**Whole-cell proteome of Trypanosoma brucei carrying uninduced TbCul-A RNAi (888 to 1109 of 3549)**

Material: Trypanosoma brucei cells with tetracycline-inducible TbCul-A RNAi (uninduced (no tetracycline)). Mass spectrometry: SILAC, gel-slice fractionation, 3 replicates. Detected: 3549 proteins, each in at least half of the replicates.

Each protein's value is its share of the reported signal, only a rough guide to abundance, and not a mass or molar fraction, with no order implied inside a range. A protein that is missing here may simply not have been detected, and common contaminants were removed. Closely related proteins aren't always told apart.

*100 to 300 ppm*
TB927.1.2230 (calpain-like protein fragment, putative); TB927.1.4490 (acetyltransferase, putative); Tb927.10.15180 (nucleosome assembly protein, putative); Tb927.10.16110 (hypothetical protein, conserved); Tb927.10.8780 (hypothetical protein, conserved); Tb927.10.9430 (phosphoribosylpyrophosphate synthetase, putative (PRS)); Tb927.11.10030 (60S ribosomal protein L29, putative); Tb927.11.11290 (heat shock protein 70, putative); Tb927.11.14590 (hypothetical protein, conserved); Tb927.11.15240 (small GTPase, putative,ras-related protein rab-2a, putative (RAB2)); Tb927.11.15680 (hypothetical protein, conserved); Tb927.11.1680 (vesicular-fusion protein SEC18, putative); Tb927.11.2260 (eukaryotic translation initiation factor 4e, putative (eIF4E)).
Tb927.11.2520 (UDP-N-acetylglucosamine pyrophosphorylase, putative); Tb927.11.3510 (hypothetical protein, conserved); Tb927.2.5800 (sedoheptulose-1,7-bisphosphatase (SBPase)); Tb927.3.5420 (protein transport protein Sec24 (SEC24.2)); Tb927.4.3320 (uracil phosphoribosyltransferase, putative); Tb927.4.4440 (adenylyl cyclase (GRESAG 4.4)); Tb927.5.1700 (replication Factor A 28 kDa subunit, putative); Tb927.5.2780 (mitochondrial DNA polymerase beta); Tb927.6.2460 (ubiquitin fusion degradation protein 2, putative,ubiquitin conjugation factor E4 B, putative); Tb927.6.3050 (aldehyde dehydrogenase family, putative); Tb927.6.640 (kinetoplastid-specific phospho-protein phosphatase, putative); Tb927.7.2640 (hypothetical protein, conserved); Tb927.7.6290 (kinesin, putative (TbKIF9A)).
Tb927.7.900 (hypothetical protein, conserved); Tb927.8.1540 (hypothetical protein, conserved); Tb927.8.1840 (hypothetical protein, conserved); Tb927.8.1860 (pitrilysin-like metalloprotease,metallo-peptidase, Clan ME, Family M16C); Tb927.9.10400 (hypothetical protein, conserved); Tb927.9.12300 (replication factor C, subunit 3, putative).

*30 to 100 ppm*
Tb05.5K5.210 (Uncharacterized protein); Tb11.1790 (retrotransposon hot spot protein (RHS, pseudogene), putative); Tb11.v5.0325 (retrotransposon hot spot (RHS) protein, putative); Tb927.1.1240 (cytidine triphosphate synthase, putative); Tb927.1.1380 (serine/threonine protein phosphatase 2A regulatory subunit, putative); TB927.1.3180 (40S ribosomal protein S11, putative); TB927.1.4280 (PDZ domain-containing protein); TB927.1.4690 (arginine N-methyltransferase (PRMT1)); Tb927.10.10320 (dynein light chain, putative,dynein Tctex1 family, putative); Tb927.10.10610 (protein tyrosine phosphatase, putative); Tb927.10.11590 (nicotinate phosphoribosyltransferase, putative); Tb927.10.11700 (guanylate kinase, putative); Tb927.10.12010 (hypothetical protein, conserved); Tb927.10.12360 (hypothetical protein, conserved); Tb927.10.12410 (hypothetical protein, conserved); Tb927.10.1250 (hypothetical protein, conserved); Tb927.10.12590 (hypothetical protein, conserved); Tb927.10.12660 (pumilio/PUF RNA binding protein 2 (PUF2)); Tb927.10.12940 (predicted zinc finger protein); Tb927.10.13110 (dynein light chain, putative,dynein light chain 2B, cytoplasmic, putative,predicted dynein modulator,roadblock/LC7 family member); Tb927.10.13450 (hypothetical protein, conserved,hypothetical protein); Tb927.10.14320 (hypothetical protein, conserved); Tb927.10.1450 (hypothetical protein, conserved); Tb927.10.14760 (hypothetical protein, conserved); Tb927.10.14810 (hypothetical protein, conserved).
Tb927.10.15000 (hypothetical protein, conserved); Tb927.10.15350 (histone H3 variant (h3vaR)); Tb927.10.15590 (FKBP-type peptidyl-prolyl cis-trans isomerase, conserved,FKBP-type peptidylprolyl cis-trans isomerase, putative); Tb927.10.240 (peroxin 14, putative (PEX14)); Tb927.10.2560 (mitochondrial malate dehydrogenase (mMDH)); Tb927.10.2990 (hypothetical protein, conserved); Tb927.10.3500 (RNA-binding protein, putative (RBSR4)); Tb927.10.3640 (hypothetical protein, conserved); Tb927.10.3760 (vacuolar ATP synthase subunit d, putative); Tb927.10.4040 (3-keto-dihydrosphingosine reductase); Tb927.10.4310 (prohibitin 2, putative (PHB2)); Tb927.10.5300 (eukaryotic translation initiation factor 6 (eIF-6), putative); Tb927.10.5350 (dynein heavy chain, putative); Tb927.10.5520 (hypothetical protein, conserved); Tb927.10.6640 (COP-coated vesicle membrane protein erv25 precursor, putative,ER--golgi transport protein erv25 precursor, putative); Tb927.10.6840 (hypothetical protein, conserved); Tb927.10.6960 (hypothetical protein, conserved); Tb927.10.7200 (hypothetical protein, conserved); Tb927.10.7440; Tb927.10.790 (vesicle-associated membrane protein, putative,synaptobrevin, putative (VAMP)); Tb927.10.8080 (hypothetical protein, conserved); Tb927.10.8170 (nuclear pore complex protein (NUP155), putative,nucleoporin, putative); Tb927.10.8720 (CCR4-NOT transcription complex subunit 10, putative); Tb927.10.8950 (kinetoplast DNA-associated protein, putative); Tb927.10.9650 (hypothetical protein, conserved).
Tb927.10.9970 (hypothetical protein, conserved); Tb927.11.10070 (hypothetical protein, conserved); Tb927.11.10430 (hypothetical protein, conserved); Tb927.11.10780 (hypothetical protein, conserved); Tb927.11.11210 (paraflagellar rod component, putative (PFC17)); Tb927.11.1150 (radial spoke protein RSP3, putative); Tb927.11.11550 (DNA topoisomerase II, putative); Tb927.11.11730 (MRP protein, putative); Tb927.11.12800 (ribonucleoside-diphosphate reductase small chain (RNR2)); Tb927.11.14140 (ethanolamine-phosphate cytidylyltransferase (TbECT)); Tb927.11.1420 (hypothetical protein, conserved); Tb927.11.14330 (hypothetical protein, conserved); Tb927.11.14730 (metalloprotease, putative,cell division protein FtsH homologue, putative); Tb927.11.14900 (coatomer epsilon subunit, putative,cytosolic coat protein, putative); Tb927.11.15040 (chaperonin HSP60, mitochondrial precursor, putative,heat shock protein 60 (Cpn60)); Tb927.11.16740 (chaperone protein DNAj, putative); Tb927.11.16770 (glucosamine-6-phosphate isomerase, putative); Tb927.11.16970 (protein phosphatase 4, putative); Tb927.11.1700 (hypothetical protein, conserved); Tb927.11.2380 (phosphoglycerate kinase, putative); Tb927.11.3300 (hypothetical protein, conserved); Tb927.11.4200 (lectin, putative,mannose-specific lectin, putative); Tb927.11.4950 (hypothetical protein, conserved); Tb927.11.5180 (hypothetical protein, conserved); Tb927.11.5960 (hypothetical protein, conserved).
Tb927.11.7150 (NGG1 interacting factor 3-like); Tb927.11.7780 (hypothetical protein, conserved); Tb927.11.8380 (NADPH--cytochrome p450 reductase, putative (CPR)); Tb927.11.9130 (replication factor A, 51kDa subunit, putative); Tb927.11.9610 (eukaryotic translation initiation factor 3 subunit 2, putative (eIF-3 beta)); Tb927.11.9880 (hypothetical protein, conserved); Tb927.2.1330 (retrotransposon hot spot protein (RHS, pseudogene), putative,retrotransposon hot spot protein 6 (RHS6), degenerate); Tb927.2.2530 (hypothetical protein, conserved); Tb927.2.3880 (heterogeneous nuclear ribonucleoprotein H/F, putative (HNRNPH)); Tb927.2.4060 (dynein intermediate chain IC 138, putative); Tb927.2.4540 (Small nuclear ribonucleoprotein-associated protein B (snRNP-B) (Sm protein B) (Sm-B) (SmB), putative (TbSmB)); Tb927.2.4810 (hypothetical protein, conserved); Tb927.2.5850 (small nuclear ribonucleoprotein SmD2 (Sm-D2)); Tb927.3.1030 (RNA-binding protein (RPB28)); Tb927.3.1210 (protein transport protein Sec24 (SEC24.1)); Tb927.3.1740 (hypothetical protein, conserved); Tb927.3.1900 (hypothetical protein, conserved); Tb927.3.2420 (hypothetical protein, conserved); Tb927.3.2890 (radial spoke protein RSP10, putative); Tb927.3.3040 (hypothetical protein, conserved); Tb927.3.3100 (peptidyl-prolyl cis-trans isomerase NIMA-interacting 4, putative); Tb927.3.3180 (Nucleoporin (TbNup98)); Tb927.3.3220 (RNA polymerase-associated protein CTR9, putative); Tb927.3.3640 (intergrin alpha chain protein, putative); Tb927.3.4000 (clathrin coat assembly protein ap19, putative).
Tb927.3.4760 (dynamin, putative,vacuolar sortin protein 1, putative); Tb927.3.4820 (acyltransferase, putative); Tb927.3.4880 (hypothetical protein, conserved); Tb927.3.4970 (hypothetical protein, conserved); Tb927.3.5540 (dynein intermediate chain WDRD34, putative); Tb927.4.3620 (protein phosphatase 1, putative); Tb927.4.3790 (ubiquitin carboxyl-terminal hydrolase, putative,cysteine peptidase, Clan CA, family C19, putative); Tb927.4.3810 (DNA-directed RNA polymerase II subunit 2, putative,RNA polymerase subunit, putative (RPB2)); Tb927.4.4310 (Nucleoporin (TbNup64)); Tb927.4.470 (snoRNP protein GAR1, putative); Tb927.4.750 (50S ribosomal protein L7Ae, putative); Tb927.5.1280 (alanine racemase, putative); Tb927.5.2890 (hypothetical protein, conserved); Tb927.5.3350 (iron superoxide dismutase, putative); Tb927.5.3560 (vesicle-associated membrane protein, putative,synaptobrevin, putative (VAMP)); Tb927.5.3970 (adenylate kinase, putative (ADKE)); Tb927.5.4390 (hypothetical protein, conserved); Tb927.5.550 (vacuolar ATP synthase, putative); Tb927.5.960 (hypothetical protein, conserved); Tb927.6.1260 (proteasome beta-1 subunit, putative (TbPSB1)); Tb927.6.1290 (hypothetical protein, conserved); Tb927.6.1470 (hypothetical protein, conserved); Tb927.6.1520 (aquaporin 3, putative (AQP1)); Tb927.6.2060 (histidyl-tRNA synthetase); Tb927.6.2170 (co-chaperone GrpE, putative).
Tb927.6.2210 (hypothetical protein, conserved); Tb927.6.3150 (Hydin); Tb927.6.4090 (chaperonin HSP60, mitochondrial precursor, putative (HSP60)); Tb927.6.4180 (hypothetical protein, conserved); Tb927.6.4520 (hypothetical protein, conserved); Tb927.6.4760 (hypothetical protein, conserved); Tb927.6.4950 (mago nashi-like protein, putative); Tb927.7.1670 (hypothetical protein, conserved); Tb927.7.2300 (Nucleoporin (TbNup132)); Tb927.7.2390 (hypothetical protein, conserved); Tb927.7.240 (40S ribosomal protein S33, putative); Tb927.7.2400 (tyrosyl-tRNA synthetase, putative); Tb927.7.2790 (hypothetical protein, conserved); Tb927.7.3160 (Cytoplasmic dynein 1 heavy chain (DYNC1H1), putative); Tb927.7.3410 (centrin, putative); Tb927.7.3880 (protein kinase, putative); Tb927.7.4470 (hypothetical protein, conserved); Tb927.7.4900 (5-3 exonuclease XRNA, putative,exoribonuclease 1, putative (XRNA)); Tb927.7.5230 (lanosterol synthase); Tb927.7.5580 (cell cycle associated protein MOB1-B (MOB1B)); Tb927.7.5680 (deoxyribose-phosphate aldolase, putative); Tb927.7.570 (prefoldin, putative); Tb927.7.5700 (hypothetical protein, conserved); Tb927.7.6260 (hypothetical protein, conserved); Tb927.7.6440 (hypothetical protein, conserved).
Tb927.7.6610 (hypothetical protein, conserved); Tb927.7.7070 (hypothetical protein, conserved); Tb927.7.7510 (hypothetical protein); Tb927.7.760 (hypothetical protein, conserved); Tb927.7.940 (protein kinase C substrate protein, heavy chain, putative,glucosidase II beta subunit, putative); Tb927.8.1440 (maoC-like dehydratase, putative); Tb927.8.1500 (hypothetical protein, conserved); Tb927.8.2000 (cyclophilin, putative (NCP1)); Tb927.8.2050 (GDP-mannose pyrophosphorylase); Tb927.8.2200 (terbinafine resistance locus protein (yip1), putative); Tb927.8.2820 (hypothetical protein, conserved); Tb927.8.4360 (hypothetical protein, conserved); Tb927.8.4400 (hypothetical protein, conserved); Tb927.8.4810 (prohibitin 1 (PHB1)); Tb927.8.5260 (60S ribosomal protein L39, putative); Tb927.8.570 (proteasome regulatory non-ATP-ase subunit 10); Tb927.8.6330 (hypothetical protein, conserved); Tb927.8.7170 (inositol polyphosphate 1-phosphatase, putative); Tb927.8.8000 (hypothetical protein, conserved); Tb927.8.8150 (hypothetical protein, conserved); Tb927.8.900 (splicing factor TSR1 (TSR1)); Tb927.9.10790 (hypothetical protein); Tb927.9.10890 (hypothetical protein, conserved); Tb927.9.11000 (small GTPase, putative,GTP-binding protein, putative (RAB7)); Tb927.9.11230 (calmodulin-like protein, putative,EF hand containing protein).
Tb927.9.12320 (cystathione gamma lyase, putative); Tb927.9.13440 (hypothetical protein, conserved); Tb927.9.14430 (casein kinase II, putative); Tb927.9.15090 (cytosolic coat protein, putative); Tb927.9.1960 (nitrilase, putative); Tb927.9.1970 (syntaxin binding protein 1, putative); Tb927.9.1980 (hypothetical protein, conserved); Tb927.9.5460 (eukaryotic translation initation factor 4 gamma, putative); Tb927.9.5520 (ubiquitin carboxyl-terminal hydrolase, putative,cysteine peptidase, Clan CA, family C19, putative); Tb927.9.6090 (PTP1-interacting protein, 39 kDa); Tb927.9.6920 (hypothetical protein, conserved); Tb927.9.7000 (hypothetical protein, conserved); Tb927.9.8410 (chaperone protein DNAj, putative); Tb927.9.9450 (zinc finger protein family member, putative (ZC3H28)); Tb927.9.9810 (hypothetical protein, conserved).